Title: PFAS (Glutamine amidotransferase type-1 domain-containing protein) in Cavia porcellus

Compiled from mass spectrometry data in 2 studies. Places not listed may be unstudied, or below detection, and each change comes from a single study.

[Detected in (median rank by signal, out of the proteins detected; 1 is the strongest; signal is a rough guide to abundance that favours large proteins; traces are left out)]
  choroid | #760 of 6700 (1 study)
  retina | #840 of 6600 (1 study)
  sclera | #860 of 6100 (1 study)
  cochlea | #560 of 1300 (1 study)